## DYNLL1 Dynein light chain 1, cytoplasmic in Homo sapiens (entries 1 to 226 of 904)

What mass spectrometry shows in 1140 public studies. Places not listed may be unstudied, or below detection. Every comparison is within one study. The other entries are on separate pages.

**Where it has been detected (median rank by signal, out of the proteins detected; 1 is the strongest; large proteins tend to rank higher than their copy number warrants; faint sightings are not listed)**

* mobilized peripheral blood CD34+ cells | no. 190 of 8300 (1 study)
* stratum corneum | no. 120 of 3500 (1 study)
* NCI-H660 cells | no. 210 of 9500 (1 study)
* leukemic stem/progenitor cells | no. 210 of 7800 (1 study)
* Merkel cell carcinoma xenograft tumor (Homo sapiens with Mus musculus) | no. 250 of 11000 (1 study)
* skin organoid epidermis | no. 210 of 7100 (1 study)
* iPSC-derived dopaminergic neurons | no. 230 of 8800 (1 study)
* bone marrow plasma cells | no. 160 of 3900 (1 study)
* head and neck squamous cell carcinoma tumor | no. 240 of 9200 (1 study)
* Ewing sarcoma cells | no. 240 of 7300 (1 study)
* KBM-7 cells | no. 260 of 7500 (1 study)
* PEO1 cells | no. 240 of 6300 (1 study)
* iPSC-derived midbrain dopaminergic neurons | no. 260 of 6800 (2 studies, 250 to 270)
* SU-DIPGXIII cells | no. 170 of 2600 (1 study)
* HMC3 cells | no. 310 of 8200 (1 study)
* occipital cortex | no. 220 of 3800 (1 study)
* meibomian gland carcinoma cells | no. 220 of 3800 (1 study)
* IMR-90 cells | no. 330 of 7500 (1 study)
* sperm | no. 200 of 2600 (9 studies, middle half 55 to 700)
* SK-N-BE(2)-C cells | no. 270 of 4700 (1 study)
* patient-derived glioblastoma cells | no. 260 of 4100 (1 study)
* organotypic epidermis | no. 330 of 6700 (1 study)
* parietal cortex | no. 260 of 3700 (1 study)
* OV81.2 cells | no. 360 of 7200 (1 study)
* SEM cells | no. 390 of 8100 (1 study)
* OV231 cells | no. 380 of 7200 (1 study)
* myotubes | no. 310 of 4800 (1 study)
* IMR-32 cells | no. 260 of 3200 (1 study)
* frontal lobe | no. 250 of 3000 (1 study)
* diffuse intrinsic pontine glioma cells | no. 240 of 2600 (1 study)
* teratoma | no. 280 of 3400 (1 study)
* tumor interstitial fluid | no. 230 of 2200 (1 study)
* femoral artery | no. 300 of 3600 (1 study)
* bronchial epithelial cells (Homo sapiens with Severe acute respiratory syndrome-related coronavirus) | no. 370 of 5400 (1 study)
* OVCAR-8 cells | no. 390 of 6000 (3 studies, 380 to 2800)
* induced hepatocytes | no. 390 of 5900 (1 study)
* peripheral blood leukocytes | no. 330 of 4100 (1 study)
* colon organoids | no. 360 of 4800 (2 studies, 290 to 430)
* A549-ACE2 cells (Homo sapiens with Severe acute respiratory syndrome-related coronavirus) | no. 400 of 5700 (1 study)
* OE33 cells | no. 390 of 5500 (1 study)
* RH36 cells | no. 350 of 4300 (1 study)
* medulla oblongata | no. 290 of 2900 (1 study)
* WPMY-1 cells | no. 300 of 3100 (1 study)
* thrombus | no. 260 of 2300 (1 study)
* bronchial epithelial cells (Homo sapiens with Severe acute respiratory syndrome coronavirus 2) | no. 400 of 5400 (1 study)
* glioma stem cells | no. 460 of 7000 (3 studies, 290 to 1800)
* temporal lobe | no. 340 of 3800 (1 study)
* urinary bladder | no. 380 of 4600 (1 study)
* SiHa cells (Homo sapiens with Human papillomavirus type 16) | no. 350 of 3900 (1 study)
* A-498 cells | no. 420 of 5300 (2 studies, 370 to 470)
* bone marrow mesenchymal progenitor cells | no. 340 of 3500 (1 study)
* bronchial epithelial cells | no. 400 of 4600 (2 studies, 320 to 470)
* RCC4 cells | no. 470 of 6300 (1 study)
* OVCAR-3 cells | no. 510 of 7300 (3 studies, 300 to 930)
* KGN cells | no. 380 of 4100 (3 studies, 170 to 560)
* semen | no. 210 of 1300 (2 studies, 150 to 270)
* ovarian tumor | no. 560 of 8100 (2 studies, 550 to 560)
* liver sinusoidal endothelial cells | no. 510 of 6800 (1 study)
* appendix | no. 280 of 2000 (1 study)
* 1321N1 cells | no. 670 of 11000 (1 study)
* SK-MEL-239 cells | no. 440 of 4700 (1 study)
* SK-N-BE(2) cells (Homo sapiens with Human alphaherpesvirus 3) | no. 490 of 5600 (1 study)
* hepatic stellate cells | no. 530 of 6400 (1 study)
* myocardium | no. 360 of 2800 (1 study)
* lentoid bodies | no. 620 of 8700 (1 study)
* AGS cells | no. 490 of 5300 (3 studies, 470 to 850)
* WM239A cells | no. 570 of 7200 (1 study)
* BE(2)-C cells | no. 500 of 5400 (2 studies, 200 to 800)
* amnion | no. 320 of 2100 (1 study)
* iPSC-derived cardiac cells | no. 580 of 6800 (1 study)
* PANC-1 and stellate cell co-culture | no. 330 of 2200 (1 study)
* kidney organoids | no. 450 of 3800 (2 studies, 430 to 470)
* ACHN cells | no. 420 of 3400 (1 study)
* cerebral cortex | no. 550 of 5600 (3 studies, 530 to 940)
* NCI-H292 cells | no. 570 of 6000 (1 study)
* A375R cells | no. 550 of 5600 (1 study)
* H1944 cells | no. 380 of 2700 (1 study)
* BJ-5ta cells | no. 590 of 6400 (1 study)
* Panc-1 cells | no. 550 of 5600 (8 studies, middle half 450 to 760)
* peripheral blood AML blasts | no. 560 of 5500 (1 study)
* cultured cancer cells | no. 690 of 8300 (1 study)
* JeKo-1 cells | no. 560 of 5500 (1 study)
* LGG275 astrocytoma cells | no. 550 of 5300 (1 study)
* white matter | no. 390 of 2600 (5 studies, 190 to 710)
* RD cells | no. 680 of 7700 (2 studies, 530 to 820)
* epidermis | no. 300 of 1400 (4 studies, 150 to 380)
* liver endothelial cells | no. 720 of 8400 (1 study)
* 293T cells (Homo sapiens with Severe acute respiratory syndrome coronavirus 2) | no. 680 of 7600 (1 study)
* platelets | no. 460 of 3500 (5 studies, 290 to 1300)
* adrenal gland | no. 620 of 6300 (3 studies, 320 to 3200)
* transplanted colon organoids | no. 550 of 4700 (1 study)
* Caki-2 cells | no. 460 of 3300 (1 study)
* H441 cells | no. 700 of 7600 (3 studies, 420 to 1400)
* adipose-derived stem cells | no. 450 of 3100 (1 study)
* HSMM-C3 cells | no. 520 of 4100 (1 study)
* BT-474 cells | no. 730 of 8000 (2 studies, 640 to 810)
* SK-MEL-28 cells | no. 680 of 7000 (2 studies, 600 to 760)
* trophectoderm-like cells | no. 760 of 8600 (1 study)
* kidney endothelial cells | no. 760 of 8500 (1 study)
* NCI-H2030 cells | no. 620 of 5600 (2 studies, 350 to 900)
* A431 cells | no. 740 of 7900 (3 studies, 500 to 2200)
* amniotic fluid cells | no. 430 of 2700 (1 study)
* Ramos cells | no. 680 of 6600 (3 studies, 560 to 1400)
* brainstem organoids | no. 460 of 3000 (1 study)
* KM12 cells | no. 700 of 6700 (1 study)
* air-liquid interface bronchial epithelial cultures (Homo sapiens with Rhinovirus C) | no. 370 of 1900 (1 study)
* PSN1 cells | no. 800 of 8900 (1 study)
* rectal cancer | no. 540 of 4000 (1 study)
* brain | no. 590 of 4700 (3 studies, 220 to 800)
* pancreatic neuroendocrine neoplasm | no. 720 of 7000 (1 study)
* HPDE cells | no. 440 of 2500 (1 study)
* hematopoietic stem cells | no. 510 of 3500 (1 study)
* SK-HEP-1 cells | no. 520 of 3600 (1 study)
* U1 cells (Homo sapiens with Human immunodeficiency virus 1) | no. 700 of 6400 (1 study)
* colon | no. 580 of 4400 (5 studies, 280 to 2500)
* gastric cancer cell lines | no. 760 of 7500 (1 study)
* CD4+ CAR-T cells | no. 620 of 5100 (1 study)
* cerebral organoids | no. 640 of 5400 (9 studies, middle half 410 to 1200)
* valve interstitial cells | no. 770 of 7600 (1 study)
* seminal vesicle | no. 380 of 1800 (1 study)
* neural stem cells | no. 820 of 8400 (2 studies, 660 to 980)
* brain endothelial cells | no. 830 of 8500 (1 study)
* lung tumor | no. 620 of 4700 (3 studies, 340 to 2300)
* SK-N-SH cells (Homo sapiens with Japanese encephalitis virus) | no. 510 of 3200 (1 study)
* SH-SY5Y cells | no. 780 of 7300 (14 studies, middle half 490 to 1300)
* keratinocytes | no. 580 of 4100 (4 studies, 170 to 950)
* mammary xenograft tumor (Homo sapiens with Mus musculus) | no. 820 of 8100 (1 study)
* pancreas | no. 730 of 6400 (3 studies, 620 to 2600)
* 2102Ep cells | no. 520 of 3200 (1 study)
* SW1990 cells | no. 780 of 7000 (1 study)
* SK-N-SH cells | no. 530 of 3300 (1 study)
* imBMEP-A cells | no. 550 of 3500 (1 study)
* differentiated SH-SY5Y cells | no. 340 of 1300 (1 study)
* NB1 cells | no. 860 of 8300 (2 studies, 780 to 940)
* 451Lu cells | no. 590 of 4000 (1 study)
* H1299 cells | no. 810 of 7300 (3 studies, 560 to 1100)
* carotid artery | no. 440 of 2200 (1 study)
* cardiac endothelial cells | no. 870 of 8400 (1 study)
* neuroblastoma cells | no. 460 of 2300 (2 studies, 220 to 700)
* Huh7 cells | no. 810 of 7200 (11 studies, middle half 590 to 1300)
* anus | no. 490 of 2600 (1 study)
* HFFF2 cells | no. 790 of 6700 (1 study)
* CD34+ hematopoietic stem/progenitor cells | no. 820 of 7000 (1 study)
* SCC-25 cells | no. 560 of 3300 (1 study)
* AC16 cells | no. 790 of 6500 (2 studies, 670 to 910)
* patient-derived tumoroids | no. 820 of 6600 (1 study)
* NCI-H1650 cells | no. 580 of 3300 (1 study)
* NT2 cells | no. 790 of 6100 (2 studies, 590 to 980)
* bronchoalveolar lavage fluid | no. 580 of 3300 (2 studies, 540 to 620)
* A2780 cells | no. 870 of 7300 (3 studies, 400 to 1000)
* H9 embryonic stem cells | no. 690 of 4600 (1 study)
* epiretinal membrane | no. 350 of 1200 (1 study)
* HepG2 cells | no. 860 of 7200 (15 studies, middle half 610 to 2100)
* CD8+ CAR-T cells | no. 820 of 6400 (1 study)
* iPSC-derived neurons | no. 830 of 6600 (3 studies, 290 to 1100)
* U-87 MG cells | no. 880 of 7400 (3 studies, 330 to 1200)
* blood outgrowth endothelial cells | no. 940 of 8300 (1 study)
* SK-MEL-2 cells | no. 830 of 6600 (1 study)
* Jurkat cells | no. 810 of 6200 (17 studies, middle half 570 to 1100)
* pheochromocytoma cells | no. 620 of 3600 (1 study)
* HGEK-16 gingival keratinocytes (Homo sapiens with Aggregatibacter aphrophilus with Aggregatibacter actinomycetemcomitans) | no. 590 of 3300 (1 study)
* pancreatic tumor | no. 740 of 5100 (4 studies, 430 to 1400)
* astrocytes | no. 720 of 4800 (2 studies, 190 to 1300)
* dermal fibroblasts | no. 730 of 5000 (6 studies, 250 to 2100)
* 293T cells | no. 770 of 5400 (2 studies, 640 to 900)
* ECRF24 cells | no. 600 of 3300 (1 study)
* HaCaT cells | no. 590 of 3200 (8 studies, middle half 340 to 750)
* pancreatic stellate cells | no. 340 of 1000 (1 study)
* inner limiting membrane | no. 270 of 670 (1 study)
* lymphoma cell lines | no. 1000 of 9100 (1 study)
* SKOV3-IP1 cells | no. 830 of 6300 (1 study)
* LOUCY cells | no. 640 of 3600 (1 study)
* SK-N-SH cells (Homo sapiens with West Nile virus) | no. 600 of 3200 (1 study)
* cerebellum | no. 600 of 3300 (3 studies, 250 to 1600)
* cancer-associated fibroblasts | no. 840 of 6400 (1 study)
* lung endothelial cells | no. 980 of 8500 (1 study)
* dental pulp | no. 310 of 870 (1 study)
* BEAS-2B cells | no. 540 of 2500 (1 study)
* lung | no. 590 of 3100 (9 studies, middle half 410 to 1100)
* aortic endothelial cells | no. 840 of 6100 (2 studies, 780 to 900)
* liver spheroids | no. 830 of 5900 (1 study)
* NLF cells | no. 650 of 3600 (1 study)
* HBEC3-KT cells | no. 740 of 4600 (1 study)
* cholangiocytes | no. 940 of 7500 (1 study)
* colorectal cancer organoids | no. 860 of 6200 (3 studies, 190 to 1700)
* DKFZ-BT66 cells | no. 820 of 5700 (1 study)
* Huh1 cells | no. 840 of 5900 (2 studies, 430 to 1200)
* A549-ACE2 cells | no. 810 of 5400 (2 studies, 400 to 1200)
* NBL-S cells | no. 700 of 3900 (1 study)
* SGBS preadipocytes | no. 570 of 2600 (1 study)
* DKFZ-BT40 cells | no. 840 of 5600 (1 study)
* HFFF2 cells (Homo sapiens with Human betaherpesvirus 5) | no. 930 of 6800 (1 study)
* Huh7 cells (Homo sapiens with Severe acute respiratory syndrome coronavirus 2) | no. 870 of 5900 (2 studies, 680 to 1100)
* PC-3 cells | no. 940 of 6900 (7 studies, 330 to 1800)
* sputum | no. 420 of 1400 (2 studies, 240 to 600)
* LPS141 cells | no. 920 of 6600 (1 study)
* ocular surface | no. 450 of 1600 (1 study)
* 22Rv1 cells | no. 840 of 5500 (6 studies, 590 to 3900)
* cervix | no. 240 of 460 (1 study)
* KARPAS-45 cells | no. 660 of 3400 (1 study)
* RPE1 cells | no. 710 of 3800 (4 studies, 560 to 1200)
* A673 cells | no. 880 of 5900 (2 studies, 700 to 1100)
* hESC-derived organoids | no. 970 of 7200 (1 study)
* HSC-6 cells | no. 650 of 3200 (1 study)
* AsPC-1 cells | no. 720 of 4000 (3 studies, 510 to 1600)
* QBI-293 cells | no. 960 of 7000 (1 study)
* middle temporal gyrus | no. 660 of 3200 (1 study)
* LP-1 cells | no. 1000 of 8100 (1 study)
* dorsolateral prefrontal cortex | no. 620 of 2800 (1 study)
* A549-ACE2 cells (Homo sapiens with Severe acute respiratory syndrome coronavirus 2) | no. 850 of 5400 (2 studies, 440 to 1300)
* H1792 cells | no. 630 of 2900 (1 study)
* THP-1 macrophages | no. 800 of 4800 (9 studies, middle half 500 to 1200)
* OPM-2 cells | no. 1100 of 8100 (1 study)
* iPSC-derived midbrain progenitor cells | no. 970 of 6700 (1 study)
* HEK293 cells | no. 890 of 5500 (39 studies, middle half 480 to 1400)
* neural progenitor cells | no. 1000 of 7300 (3 studies, 910 to 2600)
* LNCaP AI cells | no. 980 of 6700 (1 study)
* LN-229 cells | no. 390 of 1100 (1 study)
* HFF-1 cells | no. 880 of 5400 (3 studies, 600 to 1200)
* MCF10A cells | no. 810 of 4500 (10 studies, middle half 580 to 2300)
* LX-2 cells | no. 1000 of 7300 (2 studies, 440 to 1600)
* follicular fluid | no. 380 of 980 (1 study)
* PEER cells | no. 700 of 3400 (1 study)
* placental villi (Homo sapiens with Zika virus) | no. 690 of 3200 (1 study)
* mesenchymal stem cells | no. 840 of 4800 (4 studies, 620 to 1300)
* T-REx-293 cells | no. 880 of 5200 (1 study)